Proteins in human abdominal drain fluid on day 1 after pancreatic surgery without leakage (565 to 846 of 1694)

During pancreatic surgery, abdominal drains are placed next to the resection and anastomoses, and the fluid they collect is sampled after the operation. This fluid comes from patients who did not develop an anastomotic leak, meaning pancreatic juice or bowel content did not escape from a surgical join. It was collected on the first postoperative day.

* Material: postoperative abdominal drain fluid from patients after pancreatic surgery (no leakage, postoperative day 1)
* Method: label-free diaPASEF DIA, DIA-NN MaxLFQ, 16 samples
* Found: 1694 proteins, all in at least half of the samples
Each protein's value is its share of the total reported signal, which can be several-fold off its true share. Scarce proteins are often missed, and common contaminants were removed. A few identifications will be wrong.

| gene | accession | protein name | abundance (ppm) | found in |
| --- | --- | --- | --- | --- |
| CLC | Q05315 | Galectin-10 | 68 | 14/16 |
| RHOG | P84095 | Rho-related GTP-binding protein RhoG | 68 | 16/16 |
| CRTAC1 | Q9NQ79 | Cartilage acidic protein 1 | 68 | 16/16 |
| GCLM | P48507 | Glutamate--cysteine ligase regulatory subunit | 67 | 16/16 |
| TNC | P24821 | Tenascin | 67 | 16/16 |
| SPTAN1 | Q13813 | Spectrin alpha chain, non-erythrocytic 1 | 67 | 16/16 |
| PCMT1 | P22061 | Protein-L-isoaspartate(D-aspartate) O-methyltransferase | 67 | 16/16 |
| PDCD6IP | Q8WUM4 | Programmed cell death 6-interacting protein | 67 | 16/16 |
| HNRNPK | P61978 | Heterogeneous nuclear ribonucleoprotein K | 66 | 16/16 |
| PLXDC2 | Q6UX71 | Plexin domain-containing protein 2 | 66 | 16/16 |
| ARG1 | P05089 | Arginase-1 | 65 | 16/16 |
| CYBB | P04839 | NADPH oxidase 2 | 65 | 16/16 |
| PLBD1 | Q6P4A8 | Phospholipase B-like 1 | 65 | 16/16 |
| COLEC10 | Q9Y6Z7 | Collectin-10 | 65 | 16/16 |
| FBP1 | P09467 | Fructose-1,6-bisphosphatase 1 | 64 | 16/16 |
| FKBP1A | P62942 | Peptidyl-prolyl cis-trans isomerase FKBP1A | 64 | 16/16 |
| IGLV5-39 | A0A0G2JS06 | Immunoglobulin lambda variable 5-39 | 64 | 14/16 |
| CILP | O75339 | Cartilage intermediate layer protein 1 | 64 | 16/16 |
| ESD | P10768 | S-formylglutathione hydrolase | 64 | 16/16 |
| CDH5 | P33151 | Cadherin-5 | 64 | 16/16 |
| THBS2 | P35442 | Thrombospondin-2 | 64 | 10/16 |
| ATP5F1A | P25705 | ATP synthase F(1) complex subunit alpha, mitochondrial | 64 | 14/16 |
| IGHV5-10-1 | A0A0J9YXX1 | Immunoglobulin heavy variable 5-10-1 | 64 | 11/16 |
| HEBP1 | Q9NRV9 | Heme-binding protein 1 | 64 | 14/16 |
| NAPRT | Q6XQN6 | Nicotinate phosphoribosyltransferase | 63 | 16/16 |
| CYCS | P99999 | Cytochrome c | 63 | 15/16 |
| HSPE1 | P61604 | 10 kDa heat shock protein, mitochondrial | 63 | 16/16 |
| CTSS | P25774 | Cathepsin S | 63 | 14/16 |
| LMNB1 | P20700 | Lamin-B1 | 63 | 16/16 |
| PPBP | P02775 | Platelet basic protein | 62 | 14/16 |
| H2AZ1/H2AZ2 | P0C0S5 | Histone H2A.Z | 62 | 14/16 |
| PTPRC | P08575 | Receptor-type tyrosine-protein phosphatase C | 62 | 16/16 |
| ALDH9A1 | P49189 | 4-trimethylaminobutyraldehyde dehydrogenase | 62 | 16/16 |
| PRG2 | P13727 | Bone marrow proteoglycan | 62 | 15/16 |
| RPIA | P49247 | Ribose-5-phosphate isomerase | 62 | 16/16 |
| PSMB4 | P28070 | Proteasome subunit beta type-4 | 62 | 16/16 |
| SPTBN1 | Q01082 | Spectrin beta chain, non-erythrocytic 1 | 62 | 16/16 |
| IGLV3-25 | P01717 | Immunoglobulin lambda variable 3-25 | 62 | 15/16 |
| PYGM | P11217 | Glycogen phosphorylase, muscle form | 61 | 14/16 |
| APEX1 | P27695 | DNA repair nuclease/redox regulator APEX1 | 61 | 16/16 |
| TSN | Q15631 | Translin | 61 | 15/16 |
| CCT6A | P40227 | T-complex protein 1 subunit zeta | 61 | 16/16 |
| NPC2 | P61916 | NPC intracellular cholesterol transporter 2 | 61 | 16/16 |
| OSTF1 | Q92882 | Osteoclast-stimulating factor 1 | 60 | 16/16 |
| IGHV3-21 | A0A0B4J1V1 | Immunoglobulin heavy variable 3-21 | 60 | 13/16 |
| YWHAQ | P27348 | 14-3-3 protein theta | 60 | 16/16 |
| ERP29 | P30040 | Endoplasmic reticulum resident protein 29 | 60 | 16/16 |
| STIP1 | P31948 | Stress-induced-phosphoprotein 1 | 60 | 16/16 |
| TYMP | P19971 | Thymidine phosphorylase | 59 | 16/16 |
| RAB35 | Q15286 | Ras-related protein Rab-35 | 59 | 11/16 |
| BASP1 | P80723 | Brain acid soluble protein 1 | 59 | 16/16 |
| EPX | P11678 | Eosinophil peroxidase | 59 | 12/16 |
| NPEPPS | P55786 | Puromycin-sensitive aminopeptidase | 59 | 16/16 |
| HNRNPD | Q14103 | Heterogeneous nuclear ribonucleoprotein D0 | 59 | 16/16 |
| RAB10 | P61026 | Ras-related protein Rab-10 | 59 | 16/16 |
| RNPEP | Q9H4A4 | Aminopeptidase B | 59 | 16/16 |
| ACLY | P53396 | ATP-citrate synthase | 59 | 15/16 |
| UBE2V1/UBE2V2 | Q13404 | Ubiquitin-conjugating enzyme E2 variant 1 | 59 | 15/16 |
| GPX1 | P07203 | Glutathione peroxidase 1 | 58 | 16/16 |
| DPP4 | P27487 | Dipeptidyl peptidase 4 | 58 | 16/16 |
| ADH4 | P08319 | All-trans-retinol dehydrogenase [NAD(+)] ADH4 | 58 | 13/16 |
| ANXA11 | P50995 | Annexin A11 | 58 | 15/16 |
| COMP | P49747 | Cartilage oligomeric matrix protein | 58 | 16/16 |
| TCP1 | P17987 | T-complex protein 1 subunit alpha | 58 | 16/16 |
| CCT8 | P50990 | T-complex protein 1 subunit theta | 58 | 16/16 |
| CTSB | P07858 | Cathepsin B | 57 | 16/16 |
| PSMB3 | P49720 | Proteasome subunit beta type-3 | 57 | 16/16 |
| VSIG4 | Q9Y279 | V-set and immunoglobulin domain-containing protein 4 | 57 | 16/16 |
| DPP3 | Q9NY33 | Dipeptidyl peptidase 3 | 57 | 16/16 |
| GNAI3 | P08754 | Guanine nucleotide-binding protein G(i) subunit alpha-3 | 57 | 16/16 |
| OLFM1 | Q99784 | Noelin | 57 | 15/16 |
| MFAP4 | P55083 | Microfibril-associated glycoprotein 4 | 56 | 16/16 |
| RAB27A | P51159 | Ras-related protein Rab-27A | 56 | 14/16 |
| HSPA4 | P34932 | Heat shock 70 kDa protein 4 | 56 | 16/16 |
| NCF2 | P19878 | Neutrophil cytosol factor 2 | 56 | 16/16 |
| NAGK | Q9UJ70 | N-acetyl-D-glucosamine kinase | 56 | 16/16 |
| KCTD12 | Q96CX2 | BTB/POZ domain-containing protein KCTD12 | 56 | 16/16 |
| PSMB1 | P20618 | Proteasome subunit beta type-1 | 55 | 16/16 |
| NRP1 | O14786 | Neuropilin-1 | 55 | 16/16 |
| POSTN | Q15063 | Periostin | 55 | 16/16 |
| TXNL1 | O43396 | Thioredoxin-like protein 1 | 55 | 15/16 |
| IGF1 | P05019 | Insulin-like growth factor 1 | 55 | 16/16 |
| VCAN | P13611 | Versican core protein | 55 | 16/16 |
| TPD52L2 | O43399 | Tumor protein D54 | 54 | 16/16 |
| ATP5F1B | P06576 | ATP synthase F(1) complex subunit beta, mitochondrial | 54 | 16/16 |
| VNN1 | O95497 | Pantetheinase | 54 | 16/16 |
| HBQ1 | P09105 | Hemoglobin subunit theta-1 | 54 | 14/16 |
| ACP1 | P24666 | Low molecular weight phosphotyrosine protein phosphatase | 54 | 13/16 |
| HSPD1 | P10809 | 60 kDa heat shock protein, mitochondrial | 54 | 14/16 |
| USP5 | P45974 | Ubiquitin carboxyl-terminal hydrolase 5 | 54 | 16/16 |
| CCT7 | Q99832 | T-complex protein 1 subunit eta | 54 | 15/16 |
| CPA1 | P15085 | Carboxypeptidase A1 | 54 | 12/16 |
| XRCC6 | P12956 | X-ray repair cross-complementing protein 6 | 54 | 16/16 |
| LAP3 | P28838 | Cytosol aminopeptidase | 54 | 16/16 |
| HNRNPU | Q00839 | Heterogeneous nuclear ribonucleoprotein U | 54 | 16/16 |
| HAGH | Q16775 | Hydroxyacylglutathione hydrolase, mitochondrial | 53 | 15/16 |
| OLA1 | Q9NTK5 | Obg-like ATPase 1 | 53 | 16/16 |
| IGKJ5 | A0A0A0MTA3 | Immunoglobulin kappa joining 5 | 53 | 8/16 |
| IGHV3-73 | A0A0B4J1V6 | Immunoglobulin heavy variable 3-73 | 53 | 12/16 |
| CAND1 | Q86VP6 | Cullin-associated NEDD8-dissociated protein 1 | 53 | 16/16 |
| SIRPA | P78324 | Tyrosine-protein phosphatase non-receptor type substrate 1 | 53 | 15/16 |
| LAMB1 | P07942 | Laminin subunit beta-1 | 53 | 16/16 |
| IGF2 | P01344 | Insulin-like growth factor 2 | 53 | 16/16 |
| FABP5 | Q01469 | Fatty acid-binding protein 5 | 53 | 15/16 |
| EZR | P15311 | Ezrin | 53 | 16/16 |
| HMGB1 | P09429 | High mobility group protein B1 | 53 | 14/16 |
| PAFAH1B2 | P68402 | Platelet-activating factor acetylhydrolase IB subunit alpha2 | 52 | 16/16 |
| DMTN | Q08495 | Dematin | 52 | 14/16 |
| QPCT | Q16769 | Glutaminyl-peptide cyclotransferase | 52 | 13/16 |
| ACAA2 | P42765 | 3-ketoacyl-CoA thiolase, mitochondrial | 52 | 16/16 |
| EEF1G | P26641 | Elongation factor 1-gamma | 52 | 15/16 |
| GMFG | O60234 | Glia maturation factor gamma | 52 | 13/16 |
| CCT5 | P48643 | T-complex protein 1 subunit epsilon | 52 | 16/16 |
| ADSS2 | P30520 | Adenylosuccinate synthetase isozyme 2 | 52 | 16/16 |
| FAM20C | Q8IXL6 | Extracellular serine/threonine protein kinase FAM20C | 51 | 14/16 |
| ZYX | Q15942 | Zyxin | 51 | 16/16 |
| MYADM | Q96S97 | Myeloid-associated differentiation marker | 51 | 16/16 |
| RPS10 | P46783 | Small ribosomal subunit protein eS10 | 51 | 14/16 |
| PTPA | Q15257 | Serine/threonine-protein phosphatase 2A activator | 51 | 16/16 |
| GANAB | Q14697 | Neutral alpha-glucosidase AB | 51 | 16/16 |
| RPS9 | P46781 | Small ribosomal subunit protein uS4 | 51 | 16/16 |
| CD163 | Q86VB7 | Scavenger receptor cysteine-rich type 1 protein M130 | 51 | 16/16 |
| CDH1 | P12830 | Cadherin-1 | 51 | 16/16 |
| FLNC | Q14315 | Filamin-C | 50 | 16/16 |
| PDIA4 | P13667 | Protein disulfide-isomerase A4 | 50 | 16/16 |
| CCL18 | P55774 | C-C motif chemokine 18 | 50 | 11/16 |
| MYL1 | P05976 | Myosin light chain 1/3, skeletal muscle isoform | 50 | 15/16 |
| CD177 | Q8N6Q3 | CD177 antigen | 50 | 12/16 |
| GFUS | Q13630 | GDP-L-fucose synthase | 50 | 14/16 |
| STX7 | O15400 | Syntaxin-7 | 50 | 16/16 |
| HTRA1 | Q92743 | Serine protease HTRA1 | 50 | 16/16 |
| BST1 | Q10588 | ADP-ribosyl cyclase/cyclic ADP-ribose hydrolase 2 | 50 | 16/16 |
| CCT3 | P49368 | T-complex protein 1 subunit gamma | 50 | 16/16 |
| HBZ | P02008 | Hemoglobin subunit zeta | 50 | 11/16 |
| DCN | P07585 | Decorin | 50 | 15/16 |
| GBE1 | Q04446 | 1,4-alpha-glucan-branching enzyme | 50 | 16/16 |
| COL14A1 | Q05707 | Collagen alpha-1(XIV) chain | 49 | 16/16 |
| PKLR | P30613 | Pyruvate kinase PKLR | 49 | 14/16 |
| CAB39 | Q9Y376 | Calcium-binding protein 39 | 49 | 16/16 |
| CPA3 | P15088 | Mast cell carboxypeptidase A | 49 | 15/16 |
| ATP6V1A | P38606 | V-type proton ATPase catalytic subunit A | 49 | 16/16 |
| PPME1 | Q9Y570 | Protein phosphatase methylesterase 1 | 49 | 14/16 |
| USP14 | P54578 | Ubiquitin carboxyl-terminal hydrolase 14 | 49 | 15/16 |
| CKB | P12277 | Creatine kinase B-type | 49 | 16/16 |
| PSMA2 | P25787 | Proteasome subunit alpha type-2 | 48 | 16/16 |
| RTN4 | Q9NQC3 | Reticulon-4 | 48 | 15/16 |
| EEF1A1 | P68104 | Elongation factor 1-alpha 1 | 48 | 15/16 |
| HDGF | P51858 | Hepatoma-derived growth factor | 48 | 15/16 |
| HNRNPC/HNRNPCL2/HNRNPCL3/… | P07910 | Heterogeneous nuclear ribonucleoproteins C1/C2 | 48 | 16/16 |
| WBP2 | Q969T9 | WW domain-binding protein 2 | 48 | 14/16 |
| CCT2 | P78371 | T-complex protein 1 subunit beta | 48 | 16/16 |
| MYH7/MYH6 | P12883 | Myosin-7 | 48 | 12/16 |
| PLEC | Q15149 | Plectin | 48 | 16/16 |
| PLIN4 | Q96Q06 | Perilipin-4 | 48 | 11/16 |
| H1-10 | Q92522 | Histone H1.10 | 48 | 15/16 |
| PSMB10 | P40306 | Proteasome subunit beta type-10 | 48 | 13/16 |
| MGAM | O43451 | Maltase-glucoamylase | 47 | 14/16 |
| MMRN2 | Q9H8L6 | Multimerin-2 | 47 | 16/16 |
| RSU1 | Q15404 | Ras suppressor protein 1 | 47 | 16/16 |
| SPP2 | Q13103 | Secreted phosphoprotein 24 | 47 | 16/16 |
| RPS3 | P23396 | Small ribosomal subunit protein uS3 | 47 | 16/16 |
| HEXB | P07686 | Beta-hexosaminidase subunit beta | 47 | 16/16 |
| PAFAH1B1 | P43034 | Platelet-activating factor acetylhydrolase IB subunit beta | 47 | 15/16 |
| XPO7 | Q9UIA9 | Exportin-7 | 46 | 14/16 |
| SVEP1 | Q4LDE5 | Sushi, von Willebrand factor type A, EGF and pentraxin domain-containing protein 1 | 46 | 16/16 |
| FBLN5 | Q9UBX5 | Fibulin-5 | 46 | 16/16 |
| TGFBR3 | Q03167 | Transforming growth factor beta receptor type 3 | 46 | 16/16 |
| RACK1 | P63244 | Small ribosomal subunit protein RACK1 | 46 | 16/16 |
| SLC2A3/SLC2A14 | P11169 | Solute carrier family 2, facilitated glucose transporter member 3 | 45 | 14/16 |
| PNLIP | P16233 | Pancreatic triacylglycerol lipase | 45 | 12/16 |
| EIF4A1 | P60842 | Eukaryotic initiation factor 4A-I | 45 | 15/16 |
| CCT4 | P50991 | T-complex protein 1 subunit delta | 45 | 16/16 |
| FLOT1 | O75955 | Flotillin-1 | 45 | 16/16 |
| HP1BP3 | Q5SSJ5 | Heterochromatin protein 1-binding protein 3 | 45 | 16/16 |
| INHBC | P55103 | Inhibin beta C chain | 45 | 14/16 |
| HEBP2 | Q9Y5Z4 | Heme-binding protein 2 | 45 | 8/16 |
| PLIN3 | O60664 | Perilipin-3 | 45 | 16/16 |
| CTSC | P53634 | Dipeptidyl peptidase 1 | 45 | 16/16 |
| ATIC | P31939 | Bifunctional purine biosynthesis protein ATIC | 45 | 16/16 |
| RAB21 | Q9UL25 | Ras-related protein Rab-21 | 45 | 14/16 |
| GLRX3 | O76003 | Glutaredoxin-3 | 45 | 13/16 |
| PFKL | P17858 | ATP-dependent 6-phosphofructokinase, liver type | 45 | 16/16 |
| CDA | P32320 | Cytidine deaminase | 45 | 16/16 |
| MTHFD1 | P11586 | C-1-tetrahydrofolate synthase, cytoplasmic | 45 | 15/16 |
| SERPINB6 | P35237 | Serpin B6 | 44 | 16/16 |
| ASL | P04424 | Argininosuccinate lyase | 44 | 16/16 |
| EHD1 | Q9H4M9 | EH domain-containing protein 1 | 44 | 16/16 |
| IGHV3-38-3 | P0DTE1 | Probable non-functional immunoglobulin heavy variable 3-38-3 | 44 | 8/16 |
| ADSL | P30566 | Adenylosuccinate lyase | 44 | 16/16 |
| ATP6V1G1 | O75348 | V-type proton ATPase subunit G 1 | 44 | 14/16 |
| GLIPR2 | Q9H4G4 | Golgi-associated plant pathogenesis-related protein 1 | 44 | 16/16 |
| VCAM1 | P19320 | Vascular cell adhesion protein 1 | 44 | 16/16 |
| CD93 | Q9NPY3 | Complement component C1q receptor | 44 | 15/16 |
| CYBA | P13498 | Cytochrome b-245 light chain | 44 | 15/16 |
| MCAM | P43121 | Cell surface glycoprotein MUC18 | 43 | 16/16 |
| PA2G4 | Q9UQ80 | Proliferation-associated protein 2G4 | 43 | 15/16 |
| RPS16 | P62249 | Small ribosomal subunit protein uS9 | 43 | 13/16 |
| PGM2 | Q96G03 | Phosphopentomutase | 43 | 15/16 |
| IL6 | P05231 | Interleukin-6 | 43 | 16/16 |
| ADD1 | P35611 | Alpha-adducin | 43 | 15/16 |
| NSFL1C | Q9UNZ2 | NSFL1 cofactor p47 | 43 | 16/16 |
| HPD | P32754 | 4-hydroxyphenylpyruvate dioxygenase | 43 | 13/16 |
| MRC1 | P22897 | Macrophage mannose receptor 1 | 43 | 16/16 |
| ALOX5 | P09917 | Polyunsaturated fatty acid 5-lipoxygenase | 43 | 16/16 |
| SPON1 | Q9HCB6 | Spondin-1 | 43 | 16/16 |
| PSMB8 | P28062 | Proteasome subunit beta type-8 | 42 | 15/16 |
| VPS26A | O75436 | Vacuolar protein sorting-associated protein 26A | 42 | 13/16 |
| HNRNPAB | Q99729 | Heterogeneous nuclear ribonucleoprotein A/B | 42 | 16/16 |
| UROD | P06132 | Uroporphyrinogen decarboxylase | 42 | 14/16 |
| AKR7A2 | O43488 | Aflatoxin B1 aldehyde reductase member 2 | 42 | 13/16 |
| GRB2 | P62993 | Growth factor receptor-bound protein 2 | 42 | 16/16 |
| COL15A1 | P39059 | Collagen alpha-1(XV) chain | 42 | 16/16 |
| KRT19 | P08727 | Keratin, type I cytoskeletal 19 | 41 | 12/16 |
| PITHD1 | Q9GZP4 | PITH domain-containing protein 1 | 41 | 16/16 |
| STXBP2 | Q15833 | Syntaxin-binding protein 2 | 41 | 16/16 |
| PRPS1 | P60891 | Ribose-phosphate pyrophosphokinase 1 | 41 | 14/16 |
| AP2S1 | P53680 | AP-2 complex subunit sigma | 41 | 14/16 |
| VPS35 | Q96QK1 | Vacuolar protein sorting-associated protein 35 | 41 | 16/16 |
| RALB/RALA | P11234 | Ras-related protein Ral-B | 41 | 14/16 |
| PADI2 | Q9Y2J8 | Protein-arginine deiminase type-2 | 41 | 15/16 |
| GLOD4 | Q9HC38 | Glyoxalase domain-containing protein 4 | 41 | 15/16 |
| PLIN1 | O60240 | Perilipin-1 | 41 | 14/16 |
| RPS18 | P62269 | Small ribosomal subunit protein uS13 | 41 | 16/16 |
| RTN3 | O95197 | Reticulon-3 | 41 | 9/16 |
| FBP2 | O00757 | Fructose-1,6-bisphosphatase isozyme 2 | 41 | 13/16 |
| COL6A2 | P12110 | Collagen alpha-2(VI) chain | 40 | 16/16 |
| TPM1 | P09493 | Tropomyosin alpha-1 chain | 40 | 15/16 |
| SAMHD1 | Q9Y3Z3 | Deoxynucleoside triphosphate triphosphohydrolase SAMHD1 | 40 | 14/16 |
| ILF2 | Q12905 | Interleukin enhancer-binding factor 2 | 40 | 16/16 |
| BLMH | Q13867 | Bleomycin hydrolase | 40 | 16/16 |
| CPB1 | P15086 | Carboxypeptidase B | 40 | 9/16 |
| GIMAP4 | Q9NUV9 | GTPase IMAP family member 4 | 40 | 15/16 |
| ICAM1 | P05362 | Intercellular adhesion molecule 1 | 40 | 16/16 |
| KPNB1 | Q14974 | Importin subunit beta-1 | 40 | 16/16 |
| SH3BGRL | O75368 | Adapter SH3BGRL | 40 | 16/16 |
| PRKCSH | P14314 | Glucosidase 2 subunit beta | 40 | 16/16 |
| AGL | P35573 | Glycogen debranching enzyme | 40 | 15/16 |
| AK2 | P54819 | Adenylate kinase 2, mitochondrial | 40 | 16/16 |
| RPLP0/RPLP0P6 | P05388 | Large ribosomal subunit protein uL10 | 40 | 16/16 |
| ABHD14B | Q96IU4 | Putative protein-lysine deacylase ABHD14B | 39 | 15/16 |
| CBX3 | Q13185 | Chromobox protein homolog 3 | 39 | 13/16 |
| GSS | P48637 | Glutathione synthetase | 39 | 16/16 |
| WARS1 | P23381 | Tryptophan--tRNA ligase, cytoplasmic | 39 | 16/16 |
| NACA | E9PAV3 | Nascent polypeptide-associated complex subunit alpha, muscle-specific form | 39 | 13/16 |
| PSMD5 | Q16401 | 26S proteasome non-ATPase regulatory subunit 5 | 39 | 14/16 |
| PRKDC | P78527 | DNA-dependent protein kinase catalytic subunit | 39 | 15/16 |
| PPP2R1A | P30153 | Serine/threonine-protein phosphatase 2A 65 kDa regulatory subunit A alpha isoform | 39 | 16/16 |
| SAR1A/SAR1B | Q9NR31 | Small COPII coat GTPase SAR1A | 39 | 14/16 |
| RUVBL2 | Q9Y230 | RuvB-like 2 | 39 | 14/16 |
| RHCE/RHD | P18577 | Blood group Rh(CE) polypeptide | 38 | 12/16 |
| ROBO4 | Q8WZ75 | Roundabout homolog 4 | 38 | 16/16 |
| PFKM | P08237 | ATP-dependent 6-phosphofructokinase, muscle type | 38 | 13/16 |
| MVP | Q14764 | Major vault protein | 38 | 15/16 |
| HNRNPA3 | P51991 | Heterogeneous nuclear ribonucleoprotein A3 | 38 | 15/16 |
| AIF1 | P55008 | Allograft inflammatory factor 1 | 38 | 15/16 |
| ANXA7 | P20073 | Annexin A7 | 38 | 14/16 |
| MYL6 | P60660 | Myosin light polypeptide 6 | 38 | 15/16 |
| B4GALT1 | P15291 | Beta-1,4-galactosyltransferase 1 | 38 | 16/16 |
| LGALS1 | P09382 | Galectin-1 | 38 | 14/16 |
| PSMC2 | P35998 | 26S proteasome regulatory subunit 7 | 38 | 15/16 |
| ICAM3 | P32942 | Intercellular adhesion molecule 3 | 38 | 16/16 |
| AKR1A1 | P14550 | Aldo-keto reductase family 1 member A1 | 37 | 16/16 |
| SNRPD3 | P62318 | Small nuclear ribonucleoprotein Sm D3 | 37 | 16/16 |
| PABPC1 | P11940 | Polyadenylate-binding protein 1 | 37 | 15/16 |
| TPM2 | P07951 | Tropomyosin beta chain | 37 | 13/16 |
| DPYSL2 | Q16555 | Dihydropyrimidinase-related protein 2 | 37 | 16/16 |
| ADH5 | P11766 | Alcohol dehydrogenase class-3 | 37 | 15/16 |
| SPARC | P09486 | SPARC | 37 | 16/16 |
| CES1 | P23141 | Liver carboxylesterase 1 | 37 | 16/16 |
| SEPTIN9 | Q9UHD8 | Septin-9 | 37 | 15/16 |
| CORO1C | Q9ULV4 | Coronin-1C | 37 | 16/16 |
| SET/SETSIP | Q01105 | Protein SET | 37 | 14/16 |
| CTSL | P07711 | Procathepsin L | 37 | 15/16 |
| PCBP1 | Q15365 | Poly(rC)-binding protein 1 | 36 | 13/16 |
| ADAMTSL4 | Q6UY14 | ADAMTS-like protein 4 | 36 | 16/16 |
| MYO1F | O00160 | Unconventional myosin-If | 36 | 16/16 |
| DCXR | Q7Z4W1 | L-xylulose reductase | 36 | 16/16 |
| ECI1 | P42126 | Enoyl-CoA delta isomerase 1, mitochondrial | 36 | 16/16 |
| PSMB6 | P28072 | Proteasome subunit beta type-6 | 36 | 14/16 |
| PSMD9 | O00233 | 26S proteasome non-ATPase regulatory subunit 9 | 36 | 13/16 |
| COPA | P53621 | Coatomer subunit alpha | 36 | 15/16 |
| DPT | Q07507 | Dermatopontin | 36 | 15/16 |